Title: Bos taurus Exocyst complex component 7 (EXOC7)

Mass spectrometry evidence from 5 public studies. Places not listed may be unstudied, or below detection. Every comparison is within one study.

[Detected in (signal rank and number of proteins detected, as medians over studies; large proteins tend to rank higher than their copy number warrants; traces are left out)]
- arcuate nucleus  rank 1100 of 4300 (1 study)
- kidney  rank 2000 of 5200 (1 study)
- myoblasts  rank 2400 of 4800 (1 study)
- anterior pituitary  rank 2600 of 3800 (1 study)
- granulosa cells  rank 2800 of 4100 (1 study)

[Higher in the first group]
- conventional differentiation medium vs undifferentiated myoblasts in myoblast medium [primary bovine myoblast lines derived from skeletal muscle and expanded in culture]: 1.4× (n=2)